# Proteome changes in human MM.1S myeloma cells after short treatment with the HDAC3/HDAC8 degrader YX968

YX968 is a proteolysis-targeting chimera (PROTAC). It binds histone deacetylases 3 and 8 and brings them to the cell's ubiquitin–proteasome machinery, which removes the whole protein rather than only blocking its enzymatic activity. HDAC3 also has roles as a scaffold within corepressor complexes. MM.1S multiple myeloma cells were given 0.05 µM YX968 or DMSO vehicle for 3 hours, and whole-cell lysates were compared by label-free data-independent mass spectrometry.

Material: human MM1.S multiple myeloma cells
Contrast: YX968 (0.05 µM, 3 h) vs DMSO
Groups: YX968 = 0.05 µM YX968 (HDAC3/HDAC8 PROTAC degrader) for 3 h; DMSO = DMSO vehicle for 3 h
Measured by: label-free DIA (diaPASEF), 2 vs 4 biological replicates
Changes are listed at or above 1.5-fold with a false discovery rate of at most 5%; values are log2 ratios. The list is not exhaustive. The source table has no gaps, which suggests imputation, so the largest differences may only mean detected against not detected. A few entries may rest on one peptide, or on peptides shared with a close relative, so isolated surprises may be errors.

Of 6835 proteins compared, 1 was higher and 3 lower in “YX968” than in “DMSO”.

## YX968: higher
Dual specificity protein phosphatase 5 (DUSP5) [Q16690]: +1.0, 2/2 agree.

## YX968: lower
Histone deacetylase 3 (HDAC3) [O15379]: -3.4, 2/2 agree; Bifunctional epoxide hydrolase 2 (EPHX2) [P34913]: -1.9, 2/2 agree; Nuclear receptor corepressor 1 (NCOR1) [O75376]: -0.7, 2/2 agree.

HDAC3 shows by far the largest drop, about tenfold, and just three other proteins pass the significance test, which fits a selective degrader. NCOR1, the corepressor that forms a complex with HDAC3, falls modestly, possibly because losing its partner destabilizes the complex. Because the exposure lasted only three hours, most downstream transcriptional effects would not yet show up at the protein level.